Protein-L-isoaspartate O-methyltransferase domain-containing protein 1 (PCMTD1), Homo sapiens

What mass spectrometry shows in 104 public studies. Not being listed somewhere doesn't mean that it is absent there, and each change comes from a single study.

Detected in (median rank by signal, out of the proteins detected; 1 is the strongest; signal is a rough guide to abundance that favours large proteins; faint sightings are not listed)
* cardiac fibroblasts: #1900 of 3900 (1 study)
* Kasumi-1 cells: #2100 of 4500 (1 study)
* skeletal muscle: #2200 of 4400 (2 studies)
* OCI-AML3 cells: #2200 of 4300 (1 study)
* cardiac organoids: #2800 of 6600 (1 study)
* exocrine pancreas: #2700 of 5800 (2 studies, 1800 to 3600)
* nasal epithelium ALI culture (Homo sapiens with Severe acute respiratory syndrome coronavirus 2): #2400 of 4300 (1 study)
* soleus muscle: #2200 of 3600 (1 study)
* nasal epithelium ALI culture: #2500 of 4300 (1 study)
* JJN-3 cells: #3700 of 8400 (1 study)
* aortic smooth muscle cells: #3000 of 5300 (1 study)
* pancreas: #3100 of 5500 (2 studies, 2800 to 3400)
* TT cells: #3900 of 8100 (1 study)
* ARPE-19 cells: #4100 of 8300 (1 study)
* HT-29 cells: #4400 of 9400 (2 studies, 4100 to 4600)
* NCI-H929 cells: #4200 of 8500 (1 study)
* lung tumor: #3700 of 6800 (2 studies, 3500 to 4000)
* liver: #3800 of 7000 (3 studies, 3700 to 4400)
* AML cells: #3700 of 6600 (1 study)
* skin tumor: #3700 of 6500 (1 study)
* blood neutrophils: #3300 of 5000 (1 study)
* iPSC-derived cardiomyocytes: #4400 of 8600 (2 studies, 3900 to 4900)
* iPSC-derived macrophages: #4600 of 9100 (1 study)
* endothelial colony forming cells: #4400 of 8300 (1 study)
* kidney: #3900 of 6400 (1 study)
* MRC-5 cells: #3800 of 5900 (1 study)
* blastocyst: #3800 of 5800 (1 study)
* MM.1S cells: #4400 of 7600 (2 studies, 4300 to 4500)
* synovial membrane: #4200 of 7000 (1 study)
* Hs 578T cells: #3800 of 5500 (1 study)
* MCF10A cells: #4700 of 8300 (2 studies, 4200 to 5100)
* ovarian tumor: #4900 of 8900 (1 study)
* LP-1 cells: #4700 of 8100 (1 study)
* colorectal tumor: #5200 of 10000 (1 study)
* osteoblasts: #4400 of 7100 (1 study)
* MCF-7 cells: #4200 of 6400 (2 studies, 3400 to 5000)
* lung: #5200 of 9800 (2 studies, 5000 to 5400)
* mesangial cells: #4400 of 6800 (1 study)
* adrenal gland: #4200 of 6300 (1 study)
* MRC-5 cells (Homo sapiens with Simian adenovirus Y25 with Severe acute respiratory syndrome coronavirus 2): #4100 of 5900 (1 study)
* BT-549 cells: #4600 of 7200 (2 studies, 4400 to 4700)
* MV4-11 cells: #4700 of 7400 (1 study)
* kidney tubular epithelial cells: #5200 of 9200 (1 study)
* A549 cells: #4700 of 7500 (9 studies, middle half 4200 to 5200)
* BT-474 cells: #4900 of 8000 (2 studies, 4100 to 5600)
* OPM-2 cells: #4900 of 8100 (1 study)
* cardiac endothelial cells: #5100 of 8400 (1 study)
* head and neck squamous cell carcinoma tumor: #5300 of 9200 (1 study)
* pancreatic tumor: #5000 of 8200 (2 studies, 4900 to 5200)
* Merkel cell carcinoma xenograft tumor (Homo sapiens with Mus musculus): #5800 of 11000 (1 study)
* blood outgrowth endothelial cells: #5100 of 8300 (1 study)
* breast: #4800 of 7300 (1 study)
* pancreatic islets: #4700 of 6900 (1 study)
* HUVEC: #5200 of 8500 (1 study)
* A-498 cells: #4900 of 7400 (1 study)
* kidney tubulointerstitium: #4700 of 6800 (1 study)
* medulloblastoma: #5200 of 8200 (1 study)
* medulloblastoma tumor: #5300 of 8300 (1 study)
* aortic endothelial cells: #5400 of 8600 (1 study)
* prostate cancer cells: #5700 of 9600 (1 study)
* PANC-1 cells: #5500 of 8600 (1 study)
* liver endothelial cells: #5500 of 8400 (1 study)
* colon organoids: #5200 of 7500 (1 study)
* kidney endothelial cells: #5500 of 8500 (1 study)
* valve interstitial cells: #5300 of 7600 (1 study)
* lung endothelial cells: #5600 of 8500 (1 study)
* LNCaP cells: #5800 of 8800 (1 study)
* brain endothelial cells: #5800 of 8500 (1 study)
* SH-SY5Y cells: #6100 of 9000 (2 studies, 5900 to 6300)

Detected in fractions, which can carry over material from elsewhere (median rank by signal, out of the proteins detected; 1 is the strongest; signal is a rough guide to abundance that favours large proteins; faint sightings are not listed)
* SW480 cells, culture medium: #960 of 5100 (1 study)

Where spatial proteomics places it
* cytosol, including cytoskeleton: HCC827 cells, NCI-H322 cells, U251 cells
* cytosol: A549 cells

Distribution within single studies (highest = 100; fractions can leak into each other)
* HCC1569 cells 100, MCF7 cells 90, LCC2 cells 84, HCC70 cells 79, down to HCC1954 cells 53
* HCC1937 cells 100, SUM185PE cells 91, HCC2157 cells 75, HCC1599 cells 57, down to MDA-MB-468 cells 45
* MOLT-3 cells 100, DND-41 cells 78, HPB-ALL cells 72, COG-LL-402h cells 70, down to Jurkat cells 28
* TT cells 100, SU.86.86 cells 2, KYSE-270 cells 2

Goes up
* human 1BR3-hTERT immortalized fibroblasts | 6 Gy irradiation (48 h) vs untreated, in PBRM1 knockout cells | 2.6-fold (n=2)
* human A431 epidermoid carcinoma cells | gefitinib (48 h) vs untreated, both with control siRNA | 1.3-fold (n=3)
* human A431 epidermoid carcinoma cells | gefitinib (48 h) vs untreated, both with BCL6 siRNA | 1.3-fold (n=3)
* human A549 lung carcinoma cells | cisplatin vs dimethylformamide vehicle | 1.6-fold (n=5)
* surgically resected breast tissue from patients with triple-negative breast cancer | triple-negative breast tumor vs matched adjacent non-tumor tissue | 1.7-fold (n=9)
* human HCC827 lung adenocarcinoma cells | gefitinib-resistant HCC827/GR vs parental HCC827 | 2-fold (n=3)
* CD34-positive hematopoietic stem cells from mobilized peripheral blood of healthy donors, expanded in vitro | 14 days on 3D PDMS scaffolds vs day 0 | 1.6-fold (n=4)
* human HFFF-TERT fibroblasts | MG132 (from 2 h after infection) vs no MG132, in vaccinia virus infection at 12 h | 1.6-fold (n=3)
* NP-40-insoluble fraction of human IMR90 lung fibroblasts | replicative senescent vs proliferative | 1.8-fold (n=4)
* NP-40-insoluble fraction of human IMR90 lung fibroblasts | replicative senescent vs proliferative, both ATP-supplemented | 1.8-fold (n=4)
* NP-40-soluble fraction of human IMR90 lung fibroblasts | replicative senescent vs proliferative | 2-fold (n=4)
* proliferative early-passage human IMR90 lung fibroblasts | DMAG-17 (3 days) vs untreated | 1.7-fold (n=3)
* proliferative early-passage human IMR90 lung fibroblasts | serum starvation (0.01% FBS, 1 day) vs complete medium | 2.4-fold (n=3)
* human IMR90 lung fibroblasts | replicative senescent vs proliferative cells | 1.6-fold (n=4)
* human IMR90 lung fibroblasts | replicative senescence vs proliferative cells | 1.8-fold (n=4)
* human IMR90 lung fibroblasts | replicative senescence vs proliferative | 1.9-fold (n=4)
* human IMR90 lung fibroblasts | replicative senescence vs proliferative, both treated with 8 uM Bortezomib for 4 h | 1.7-fold (n=4)
* H9 human embryonic stem cells differentiating into induced neurons by NGN2 induction | day 4 vs day 0 of neuronal differentiation | 1.4-fold (n=2)
* H9 human embryonic stem cells differentiating into induced neurons by NGN2 induction | day 6 vs day 0 of neuronal differentiation | 1.5-fold (n=2)
* H9 human embryonic stem cells differentiating into induced neurons by NGN2 induction | day 8 vs day 0 of neuronal differentiation | 1.3-fold (n=2)
* H9 human embryonic stem cells differentiating into induced neurons by NGN2 induction | day 10 vs day 0 of neuronal differentiation | 1.7-fold (n=2)
* H9 human embryonic stem cells differentiating into induced neurons by NGN2 induction | day 12 vs day 0 of neuronal differentiation | 2-fold (n=2)
* human iPSC-derived cells carrying doxycycline-inducible NGN2, cultured feeder-free | day 7 of neuronal induction vs undifferentiated iPSCs | quantified only in Day 7 neurons (n=3)
* human iPSC-derived cells carrying doxycycline-inducible NGN2, cultured feeder-free | day 14 of neuronal induction vs undifferentiated iPSCs | quantified only in Day 14 neurons (n=3)
* human iPSC-derived cardiomyocytes | day 60 vs day 5 of maturation, wild type | 3-fold (n=3)
* human iPSC-derived cardiomyocytes | day 60 vs day 5 of maturation, cTnC D65A mutant | 8.7-fold (n=3)
* human KOLF2.1J iPSCs differentiated into neurons in culture | day 21 of neuronal differentiation vs undifferentiated iPSCs | 1.6-fold (n=5)
* human K029A melanoma cells | pitavastatin (24 h) vs DMSO, in BRAF-inhibitor resistant cells | 1.3-fold (n=3)
* human K029A melanoma cells | chronic BRAF-inhibitor resistant vs parental, both DMSO-treated | 2.5-fold (n=3)
* immortalized human KM155C25 skeletal muscle satellite cells | differentiation day 1 (24 h) vs proliferating myoblasts (day -1) | 1.6-fold (n=3)
* immortalized human KM155C25 skeletal muscle satellite cells | differentiation day 2 (48 h) vs proliferating myoblasts (day -1) | 1.4-fold (n=3)
* human LNCaP cells grown in charcoal-stripped serum medium | 10 nM R1881 vs ethanol vehicle | 1.5-fold (n=3)
* human MM.1S multiple myeloma cells | YKL-06-102 (24 h) vs DMSO | 1.3-fold (n=2)
* human PANC-1 pancreatic cancer cells | RMC-7977 (168 h) vs DMSO | 1.8-fold (n=3)
* human RC-K8 lymphoma cell clones | ZNF217 knockout vs wild type | 1.4-fold (n=4)
* human SH-SY5Y neuroblastoma cells | differentiation for 10 days vs undifferentiated, wild type | 2.1-fold (n=3)
* PMA-differentiated human THP-1 macrophages | MVA infection (12 h) vs mock-infected (12 h) | 1.6-fold (n=2)
* PMA-differentiated human THP-1 macrophages | MVA infection with cytosine arabinoside (12 h) vs mock-infected (12 h) | 1.6-fold (n=2)
* PMA-differentiated human THP-1 macrophages | heat-inactivated MVA (12 h) vs mock-infected (12 h) | 1.4-fold (n=2)

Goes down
* human A549-ACE2 cells | SARS-CoV-2 infection (24 h) vs uninfected | 1.7-fold (n=2)
* brain microvessels isolated from post-mortem human cortex | development group (neonates and infants) vs children and adults | 2.8-fold (n=10)
* normal human dermal fibroblasts cultured in vitro | conversion into adipocyte-like cells vs non-converted fibroblasts | 4-fold (n=6)
* human HEK cells with inducible His-tagged SPG7 | doxycycline-induced SPG7 E409Q vs uninduced (DMSO) | 1.8-fold (n=5)
* human K029A melanoma cells | pitavastatin plus GGPP vs pitavastatin alone, in BRAF-inhibitor resistant cells | 1.5-fold (n=3)
* human induced pluripotent stem cell-derived retinal pigment epithelium monolayers | 12 h after enzymatic dissociation vs undissociated monolayer | 1.7-fold (n=3)
* human U251 glioblastoma cells under continuous temozolomide treatment | temozolomide for 3 days vs untreated | 1.7-fold (n=5)
* human U251 glioblastoma cells under continuous temozolomide treatment | temozolomide for 6 days vs untreated | 1.8-fold (n=5)
* human U251 glioblastoma cells under continuous temozolomide treatment | temozolomide for 10 days vs untreated | 1.6-fold (n=5)
* human U251 glioblastoma cells under continuous temozolomide treatment | temozolomide for 21 days vs untreated | 2.4-fold (n=5)

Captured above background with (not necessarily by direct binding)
* endogenous immunopurifications from human HEK293A cells | YAP1 antibody IP in parental cells vs YAP1 antibody IP in YAP1 knockout cells | 3-fold (n=3)
* nucleic acid affinity pull-downs from lysates of human THP-1 cells | 5' triphosphate ssRNA vs 5' hydroxyl ssRNA | 2.2-fold (n=3)

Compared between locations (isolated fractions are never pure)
* Homo sapiens CD4+ T cells | nucleus vs cytosol, resting cells | 1.7-fold lower (n=3)
* Homo sapiens CD4+ T cells | membrane/organelle fraction vs cytosol, resting cells | 1.5-fold lower (n=3)
* Homo sapiens | ductal organoids vs exocrine tissue | 2.7-fold lower (n=2)

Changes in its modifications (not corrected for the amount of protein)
* S302 phosphorylation (Q96MG8): human SW837 colorectal cancer cells | MRTX1257 (24 h) vs DMSO | 1.3-fold higher (n=4)
* S302 phosphorylation (Q96MG8): human U251 glioblastoma cells | 10 µM ALGERNON (72 h) vs untreated | 2.6-fold lower (n=4)